# Metabolites identified by spectral matching in pooled Canna indica tissues

Canna indica, known as Indian shot, is a tropical monocot in the family Cannaceae, grown as an ornamental and for its starchy rhizome. Several of its tissues were pooled and analysed by liquid chromatography with tandem mass spectrometry to build a reference spectral library. Compounds were named by matching their fragment spectra against libraries, so the list is short and covers only part of the plant's metabolism.

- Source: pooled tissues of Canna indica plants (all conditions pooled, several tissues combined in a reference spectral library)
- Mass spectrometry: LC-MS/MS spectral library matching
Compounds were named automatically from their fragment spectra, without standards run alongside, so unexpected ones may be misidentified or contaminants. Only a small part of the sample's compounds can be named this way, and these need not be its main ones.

- 3'-AMP
- 3-O-Feruloylquinic acid
- 4-Feruloylquinic acid
- 4-p-Coumaroylquinic acid
- 5'-Methylthioadenosine
- Adenine
- Arginine
- Azelaic acid
- Caffeoylquinic acid
- Choline
- Citric acid
- Guanine
- Guanosine
- Malic acid
- N-Acetylphenylalanine
- N-Acetyltryptophan
- N6-Succinyladenosine
- N6-Threonylcarbamoyladenosine
- Pantothenic acid
- Phenylalanine
- Phosphocholine
- Pyridoxal
- Quinic acid
- Riboflavin
- Sebacic acid
- Syringaldehyde
- Tryptophan

Hydroxycinnamoyl esters of quinic acid stand out: caffeoyl-, feruloyl- and p-coumaroylquinic acids were matched alongside free quinic acid, a pattern typical of plant phenylpropanoid metabolism. Central metabolites such as citric and malic acid, aromatic amino acids, B vitamins and several purine nucleosides were also matched.